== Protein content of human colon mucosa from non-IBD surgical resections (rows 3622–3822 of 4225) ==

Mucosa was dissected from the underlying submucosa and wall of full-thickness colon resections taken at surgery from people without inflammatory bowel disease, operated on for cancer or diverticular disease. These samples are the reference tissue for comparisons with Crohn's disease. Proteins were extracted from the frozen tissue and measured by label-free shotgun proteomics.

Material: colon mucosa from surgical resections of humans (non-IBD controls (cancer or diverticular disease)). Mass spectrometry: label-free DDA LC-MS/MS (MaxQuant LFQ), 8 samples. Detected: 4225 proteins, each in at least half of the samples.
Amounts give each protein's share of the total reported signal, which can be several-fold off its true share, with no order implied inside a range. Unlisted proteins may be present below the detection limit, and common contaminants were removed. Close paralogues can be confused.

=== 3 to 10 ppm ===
AP2-associated protein kinase 1 (AAK1); ATP-dependent translocase ABCB1 (ABCB1); Multidrug resistance-associated protein 1 (ABCC1); Actin-binding LIM protein 1 (ABLIM1); Acetyl-CoA carboxylase 2 (ACACB); ADAM DEC1 (ADAMDEC1); ATPase family gene 2 protein homolog A (AFG2A); Aftiphilin (AFTPH); Alpha-1,3/1,6-mannosyltransferase ALG2 (ALG2); AMP deaminase 3 (AMPD3); Serine/threonine-protein phosphatase 6 regulatory ankyrin repeat subunit B (ANKRD44); Amyloid beta A4 precursor protein-binding family B member 1-interacting protein (APBB1IP); MICOS complex subunit MIC26 (APOO).
Rho GTPase-activating protein 44 (ARHGAP44); Rho guanine nucleotide exchange factor 12 (ARHGEF12); ADP-ribosylation factor-like protein 6-interacting protein 4 (ARL6IP4); Isoaspartyl peptidase/L-asparaginase (ASRGL1); BAG family molecular chaperone regulator 2 (BAG2); BET1 homolog (BET1); BICD family-like cargo adapter 2 (BICDL2); Ribosome biogenesis protein BOP1 (BOP1); Complement C2 (C2); Cell adhesion molecule 1 (CADM1); Adenylyl cyclase-associated protein 2 (CAP2); Calpain-9 (CAPN9); N-acetylneuraminate (7)9-O-acetyltransferase (CASD1).
CD276 antigen (CD276); CD2 antigen cytoplasmic tail-binding protein 2 (CD2BP2); Cadherin-11 (CDH11); Cyclin-dependent kinase 3 (CDK3/CDK2); Homeobox protein CDX-2 (CDX2); Centromere protein V (CENPV); Craniofacial development protein 1 (CFDP1); Chloride channel CLIC-like protein 1 (CLCC1); Claudin-7 (CLDN7); Methylosome subunit pICln (CLNS1A); COX assembly mitochondrial protein 2 homolog (CMC2); COMM domain-containing protein 7 (COMMD7); COP9 signalosome complex subunit 7a (COPS7A).
Cytochrome c oxidase subunit 7A2-like, mitochondrial (COX7A2L); Carboxypeptidase B2 (CPB2); Carboxypeptidase N subunit 2 (CPN2); Copine-2 (CPNE2); Protein disulfide isomerase CRELD1 (CRELD1); RNA polymerase II subunit A C-terminal domain phosphatase (CTDP1); Beta-catenin-like protein 1 (CTNNBL1); CTP synthase 2 (CTPS2); Cytochrome P450 4F12 (CYP4F12); D-2-hydroxyglutarate dehydrogenase, mitochondrial (D2HGDH); ATP-dependent RNA helicase DHX29 (DHX29); ATP-dependent DNA/RNA helicase DHX36 (DHX36); DIS3-like exonuclease 2 (DIS3L2).
Disks large homolog 3 (DLG3); DnaJ homolog subfamily C member 17 (DNAJC17); DnaJ homolog subfamily C member 2 (DNAJC2); Protein Dr1 (DR1); Evolutionarily conserved signaling intermediate in Toll pathway, mitochondrial (ECSIT); ER degradation-enhancing alpha-mannosidase-like protein 3 (EDEM3); Engulfment and cell motility protein 2 (ELMO2); Very long chain fatty acid elongase 1 (ELOVL1); Gamma-enolase (ENO2); ENSP00000461732; ENSP00000473813; ENSP00000475417; Protein FAM3B (FAM3B).
Protein FAM50A (FAM50A); Protein FAM83B (FAM83B); Protein FAM98A (FAM98A); Protein FAM98C (FAM98C); Fibroleukin (FGL2); Formin-1 (FMN1); Fibromodulin (FMOD); Fragile X messenger ribonucleoprotein 1 (FMR1); Alpha-ketoglutarate-dependent dioxygenase FTO (FTO); pre-rRNA 2'-O-ribose RNA methyltransferase FTSJ3 (FTSJ3); FYN-binding protein 1 (FYB1); GA-binding protein alpha chain (GABPA); Non-lysosomal glucosylceramidase (GBA2).
Gem-associated protein 5 (GEMIN5); GTPase IMAP family member 8 (GIMAP8); Glypican-1 (GPC1); Glycogen synthase kinase-3 beta (GSK3B); Transcription initiation factor IIA subunit 2 (GTF2A2); Factor VII-activating protease (HABP2); E3 ubiquitin-protein ligase HECTD1 (HECTD1); Homocysteine-responsive endoplasmic reticulum-resident ubiquitin-like domain member 1 protein (HERPUD1); HLA class II histocompatibility antigen, DM beta chain (HLA-DMB); HLA class I histocompatibility antigen, alpha chain E (HLA-E); Protein Hook homolog 3 (HOOK3); Heat shock 70 kDa protein 14 (HSPA14); Interferon-induced protein with tetratricopeptide repeats 3 (IFIT3).
Intraflagellar transport protein 27 homolog (IFT27); Insulin-like growth factor-binding protein complex acid labile subunit (IGFALS); L-amino-acid oxidase (IL4I1); E3 ubiquitin-protein ligase Itchy homolog (ITCH); Inositol 1,4,5-trisphosphate-gated calcium channel ITPR2 (ITPR2); Intersectin-1 (ITSN1); LIM domain-binding protein 3 (LDB3); Galectin-related protein (LGALSL); LIM domain-containing protein 1 (LIMD1); LIM domain kinase 2 (LIMK2); Leupaxin (LPXN); Leukotriene C4 synthase (LTC4S); Melanoma-associated antigen D2 (MAGED2).
Membrane-associated guanylate kinase, WW and PDZ domain-containing protein 1 (MAGI1); Endoplasmic reticulum mannosyl-oligosaccharide 1,2-alpha-mannosidase (MAN1B1); Microtubule-associated protein RP/EB family member 3 (MAPRE3); Microfibrillar-associated protein 2 (MFAP2); Alpha-1,6-mannosyl-glycoprotein 2-beta-N-acetylglucosaminyltransferase (MGAT2); Mas-related G-protein coupled receptor member F (MRGPRF); Maestro heat-like repeat-containing protein family member 1 (MROH1); Small ribosomal subunit protein uS11m (MRPS11); Unconventional myosin-IXb (MYO9B); Nibrin (NBN); Nuclear cap-binding protein subunit 3 (NCBP3); Nuclear receptor coactivator 5 (NCOA5); NPC intracellular cholesterol transporter 1 (NPC1).
Bis(5'-nucleosyl)-tetraphosphatase [asymmetrical] (NUDT2); NXPE family member 1 (NXPE1); Metalloendopeptidase OMA1, mitochondrial (OMA1); Protein kinase C and casein kinase substrate in neurons protein 3 (PACSIN3); Serine/threonine-protein kinase PAK 4 (PAK4); mRNA (2'-O-methyladenosine-N(6)-)-methyltransferase (PCIF1); Phosducin-like protein 3 (PDCL3); Peptide deformylase, mitochondrial (PDF); Chronophin (PDXP); Protein pelota homolog (PELO); Platelet factor 4 (PF4/PF4V1); Phosphatidylinositol 3-kinase regulatory subunit alpha (PIK3R1); Phosphoinositide 3-kinase regulatory subunit 4 (PIK3R4).
Pleckstrin homology domain-containing family A member 5 (PLEKHA5); Plasminogen receptor (KT) (PLGRKT); Xaa-Arg dipeptidase (PM20D2); Patatin-like phospholipase domain-containing protein 6 (PNPLA6); DNA-directed RNA polymerase II subunit RPB7 (POLR2G); Amidophosphoribosyltransferase (PPAT); Liprin-beta-2 (PPFIBP2); Peptidyl-prolyl cis-trans isomerase-like 3 (PPIL3); Protein phosphatase 1 regulatory subunit 14B (PPP1R14B); Proteasome assembly chaperone 1 (PSMG1); Ras-related protein Rab-9A (RAB9A); RalA-binding protein 1 (RALBP1); Ral GTPase-activating protein subunit alpha-2 (RALGAPA2).
Rap1 GTPase-activating protein 1 (RAP1GAP); Regenerating islet-derived protein 3-alpha (REG3A); RalBP1-associated Eps domain-containing protein 1 (REPS1); Man(5)GlcNAc(2)-PP-dolichol translocation protein RFT1 (RFT1); Telomere-associated protein RIF1 (RIF1); Rab-interacting lysosomal protein (RILP); Ribonuclease P protein subunit p30 (RPP30); Ribosomal protein S6 kinase alpha-4 (RPS6KA4); Syndecan-2 (SDC2); Protein adenylyltransferase SelO, mitochondrial (SELENOO); Sideroflexin-4 (SFXN4); SHC-transforming protein 1 (SHC1); Sedoheptulokinase (SHPK).
Solute carrier family 12 member 7 (SLC12A7); Sodium/hydrogen exchanger 1 (SLC9A1); Sodium/hydrogen exchanger 3 (SLC9A3); Sphingomyelin phosphodiesterase 4 (SMPD4); Sorting nexin-15 (SNX15); Sorting nexin-18 (SNX18); Sortilin-related receptor (SORL1); Sperm-associated antigen 7 (SPAG7); Steroid receptor RNA activator 1 (SRA1); Beta-galactoside alpha-2,6-sialyltransferase 1 (ST6GAL1); Syntaxin-18 (STX18); Surfeit locus protein 1 (SURF1); Surfeit locus protein 6 (SURF6).
E3 ubiquitin-protein ligase synoviolin (SYVN1); TGF-beta-activated kinase 1 and MAP3K7-binding protein 1 (TAB1); TBC1 domain family member 17 (TBC1D17); TBC1 domain family member 23 (TBC1D23); Telomeric repeat-binding factor 2 (TERF2); Alpha-globin transcription factor CP2 (TFCP2); THO complex subunit 5 (THOC5); Mitochondrial import inner membrane translocase subunit Tim10 (TIMM10); Transmembrane emp24 domain-containing protein 1 (TMED1); Thioredoxin-related transmembrane protein 4 (TMX4); Tumor necrosis factor alpha-induced protein 2 (TNFAIP2); Transportin-2 (TNPO2); TOM1-like protein 2 (TOM1L2).
Torsin-4A (TOR4A); Trafficking protein particle complex subunit 9 (TRAPPC9); Tubulin alpha chain-like 3 (TUBAL3); Tubulin gamma-1 chain (TUBG1/TUBG2); Upstream-binding protein 1 (UBP1); E3 ubiquitin-protein ligase UBR1 (UBR1); UBX domain-containing protein 6 (UBXN6); Protein unc-13 homolog D (UNC13D); Ubiquinol-cytochrome c reductase complex assembly factor 2 (UQCC2); Vesicle transport protein USE1 (USE1); Ubiquitin carboxyl-terminal hydrolase 19 (USP19); Synaptic vesicle membrane protein VAT-1 homolog-like (VAT1L); Wings apart-like protein homolog (WAPL).
WD repeat-containing protein 48 (WDR48); DNA repair protein complementing XP-C cells (XPC); Transcriptional coactivator YAP1 (YAP1); ATP-dependent zinc metalloprotease YME1L1 (YME1L1); Zinc finger FYVE domain-containing protein 16 (ZFYVE16); Centromere/kinetochore protein zw10 homolog (ZW10).